CHD1 chromatin interactome by RIME in mouse prostate adenocarcinoma epithelial cells

CHD1 is an ATP-dependent chromatin remodeller whose chromodomains recognise histone H3 methylated at lysine 4. It is linked to transcription elongation and is frequently deleted in human prostate cancer. In RIME, cells are fixed with formaldehyde so that proteins stay crosslinked to chromatin. The sheared chromatin is then immunoprecipitated with an anti-CHD1 antibody, and the result is compared with a non-specific IgG pull-down.

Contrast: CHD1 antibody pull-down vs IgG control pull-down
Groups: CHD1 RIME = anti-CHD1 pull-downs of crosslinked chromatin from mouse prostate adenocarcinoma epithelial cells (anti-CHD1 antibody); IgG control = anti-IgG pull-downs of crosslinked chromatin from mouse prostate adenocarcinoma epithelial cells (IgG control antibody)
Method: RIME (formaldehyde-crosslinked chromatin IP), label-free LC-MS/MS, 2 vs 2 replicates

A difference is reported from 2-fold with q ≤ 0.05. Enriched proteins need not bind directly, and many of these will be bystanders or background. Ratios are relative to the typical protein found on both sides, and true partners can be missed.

Of 614 proteins tested, 103 were enriched.

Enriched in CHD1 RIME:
Glycylpeptide N-tetradecanoyltransferase 1 (Nmt1)  370x, 2/2 agree
Pyrroline-5-carboxylate reductase 2 (Pycr2)  130x, 2/2 agree
Charged multivesicular body protein 4b (Chmp4b)  34x, 2/2 agree
Programmed cell death 6-interacting protein (Pdcd6ip)  26x, 2/2 agree
DNA replication licensing factor MCM3 (Mcm3)  19x, 2/2 agree
Transcription elongation factor SPT5 (Supt5h)  17x, 2/2 agree
Thyroid hormone receptor-associated protein 3 (Thrap3)  13x, 2/2 agree
Pre-mRNA-processing-splicing factor 8 (Prpf8)  10x, 2/2 agree
Delta-1-pyrroline-5-carboxylate synthase (Aldh18a1)  10x, 2/2 agree
Chromobox protein homolog 3 (Cbx3)  9x, 2/2 agree
Lupus La protein homolog (Ssb)  7.8x, 2/2 agree
Ras-related protein Rab-5C (Rab5c)  7.8x, 2/2 agree
Transformer-2 protein homolog beta (Tra2b)  7.5x, 2/2 agree
Transcription intermediary factor 1-beta (Trim28)  7.3x, 2/2 agree
DNA replication licensing factor MCM2 (Mcm2)  7.1x, 2/2 agree
rRNA 2'-O-methyltransferase fibrillarin (Fbl)  6.9x, 2/2 agree
DNA topoisomerase 2-alpha (Top2a)  6.8x, 2/2 agree
ATP-dependent RNA helicase DHX15 (Dhx15)  6.7x, 2/2 agree
Clathrin light chain A (Clta)  6.5x, 2/2 agree
Heat shock protein 75 kDa, mitochondrial (Trap1)  6.5x, 2/2 agree
Clathrin heavy chain 1 (Cltc)  5.6x, 2/2 agree
U5 small nuclear ribonucleoprotein 200 kDa helicase (Snrnp200)  5.6x, 2/2 agree
Ribosomal protein S6 kinase alpha-3 (Rps6ka3)  5.5x, 2/2 agree
DNA replication licensing factor MCM6 (Mcm6)  5.2x, 2/2 agree
Protein RCC2 (Rcc2)  5x, 2/2 agree
Transketolase (Tkt)  5x, 2/2 agree
Catalase (Cat)  4.9x, 2/2 agree
Programmed cell death protein 6 (Pdcd6)  4.9x, 2/2 agree
Acidic leucine-rich nuclear phosphoprotein 32 family member E (Anp32e)  4.9x, 2/2 agree
Succinate--CoA ligase [GDP-forming] subunit beta, mitochondrial (Suclg2)  4.8x, 2/2 agree
Serine/arginine-rich splicing factor 1 (Srsf1)  4.6x, 2/2 agree
Monofunctional C1-tetrahydrofolate synthase, mitochondrial (Mthfd1l)  4.6x, 2/2 agree
Nucleolar protein 56 (Nop56)  4.4x, 2/2 agree
Protein SET (Set)  4.3x, 2/2 agree
High mobility group protein B1 (Hmgb1)  4.1x, 2/2 agree
Acidic leucine-rich nuclear phosphoprotein 32 family member B (Anp32b)  4.1x, 2/2 agree
U1 small nuclear ribonucleoprotein 70 kDa (Snrnp70)  3.9x, 2/2 agree
Small nuclear ribonucleoprotein-associated protein B (Snrpb)  3.9x, 2/2 agree
RNA-binding protein with serine-rich domain 1 (Rnps1)  3.7x, 2/2 agree
Nucleolar RNA helicase 2 (Ddx21)  3.3x, 2/2 agree
Electron transfer flavoprotein subunit beta (Etfb)  3.3x, 2/2 agree
Pre-rRNA-processing protein TSR1 homolog (Tsr1)  3.2x, 2/2 agree
High mobility group protein B2 (Hmgb2)  3.1x, 2/2 agree
Elongation factor Tu, mitochondrial (Tufm)  3x, 2/2 agree
Phosphoenolpyruvate carboxykinase [GTP], mitochondrial (Pck2)  2.9x, 2/2 agree
Proliferating cell nuclear antigen (Pcna)  2.9x, 2/2 agree
GMP synthase [glutamine-hydrolyzing] (Gmps)  2.8x, 2/2 agree
Large ribosomal subunit protein eL20 (Rpl18a)  2.7x, 2/2 agree
SAP domain-containing ribonucleoprotein (Sarnp)  2.6x, 2/2 agree
Nucleolin (Ncl)  2.6x, 2/2 agree
Histone deacetylase 1 (Hdac1)  2.6x, 2/2 agree
DNA replication licensing factor MCM5 (Mcm5)  2.6x, 2/2 agree
Glutaminase kidney isoform, mitochondrial (Gls)  2.5x, 2/2 agree
RNA-binding protein 39 (Rbm39)  2.5x, 2/2 agree
Acyl-coenzyme A thioesterase 9, mitochondrial (Acot9)  2.4x, 2/2 agree
Pre-mRNA-processing factor 19 (Prpf19)  2.4x, 2/2 agree
Large ribosomal subunit protein uL24 (Rpl26)  2.3x, 2/2 agree
Large ribosomal subunit protein uL22 (Rpl17)  2.3x, 2/2 agree
Splicing factor 3B subunit 3 (Sf3b3)  2.3x, 2/2 agree
Nucleophosmin (Npm1)  2.2x, 2/2 agree
Aldehyde dehydrogenase, mitochondrial (Aldh2)  2.2x, 2/2 agree
Splicing factor 3B subunit 1 (Sf3b1)  2.2x, 2/2 agree
RuvB-like 1 (Ruvbl1)  2.2x, 2/2 agree
Large ribosomal subunit protein uL3 (Rpl3)  2.1x, 2/2 agree
RNA-binding protein 8A (Rbm8a)  2.1x, 2/2 agree
DNA replication licensing factor MCM4 (Mcm4)  2.1x, 2/2 agree
Far upstream element-binding protein 2 (Khsrp)  2.1x, 2/2 agree
Small ribosomal subunit protein uS17 (Rps11)  2.1x, 2/2 agree
Transcription factor BTF3 (Btf3)  2.1x, 2/2 agree
Aconitate hydratase, mitochondrial (Aco2)  2.1x, 2/2 agree

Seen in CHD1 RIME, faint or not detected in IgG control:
Chromodomain-helicase-DNA-binding protein 1 (Chd1)  2/2 replicates
Interferon-induced transmembrane protein 3 (Ifitm3)  2/2 replicates
Hepatocyte growth factor-regulated tyrosine kinase substrate (Hgs)  2/2 replicates
Dysferlin (Dysf)  2/2 replicates
Signal transducing adapter molecule 1 (Stam)  2/2 replicates
IST1 homolog (Ist1)  2/2 replicates
Signal transducing adapter molecule 2 (Stam2)  2/2 replicates
Ubiquitin carboxyl-terminal hydrolase 8 (Usp8)  2/2 replicates
Fibroblast growth factor receptor 3 (Fgfr3)  2/2 replicates
SWI/SNF-related matrix-associated actin-dependent regulator of chromatin subfamily A member 5 (Smarca5)  2/2 replicates
Casein kinase I isoform delta (Csnk1d)  2/2 replicates
Nucleolar transcription factor 1 (Ubtf)  2/2 replicates
Platelet-derived growth factor receptor alpha (Pdgfra)  2/2 replicates
Transmembrane protein 176B (Tmem176b)  2/2 replicates
Charged multivesicular body protein 5 (Chmp5)  2/2 replicates
Pyrroline-5-carboxylate reductase 1, mitochondrial (Pycr1)  2/2 replicates
Transferrin receptor protein 1 (Tfrc)  2/2 replicates
Vacuolar protein sorting-associated protein 4A (Vps4a)  2/2 replicates
Interleukin-6 receptor subunit beta (Il6st)  2/2 replicates
Sterol carrier protein 2 (Scp2)  2/2 replicates
Charged multivesicular body protein 1a (Chmp1a)  2/2 replicates
Syntenin-1 (Sdcbp)  2/2 replicates
Chromobox protein homolog 5 (Cbx5)  2/2 replicates
FACT complex subunit SPT16 (Supt16h)  2/2 replicates
Pre-mRNA-processing factor 40 homolog A (Prpf40a)  2/2 replicates
Vacuolar protein sorting-associated protein 4B (Vps4b)  2/2 replicates
STAM-binding protein (Stambp)  2/2 replicates
Mitotic checkpoint protein BUB3 (Bub3)  2/2 replicates
Tyrosine-protein kinase receptor UFO (Axl)  2/2 replicates
Discoidin domain-containing receptor 2 (Ddr2)  2/2 replicates
Interleukin-1 receptor-like 1 (Il1rl1)  2/2 replicates
Metastasis-associated protein MTA2 (Mta2)  2/2 replicates
Cell division cycle 5-like protein (Cdc5l)  2/2 replicates

CHD1 itself was detected only in the CHD1 pull-down, and it is accompanied by chromatin and transcription factors, such as the elongation factor SPT5 (Supt5h), a known CHD1 partner, the remodeller SNF2H (Smarca5), UBF, TRIM28, HP1-gamma (Cbx3) and several MCM helicase subunits. A group of endosomal sorting (ESCRT) proteins, including Hgs, Stam, Stam2, Chmp4b, Pdcd6ip, Ist1 and Usp8, is also enriched, as are some membrane receptors and mitochondrial enzymes. Because crosslinking captures neighbours in a crude chromatin preparation, these may reflect proximity or carry-over rather than direct binding to CHD1.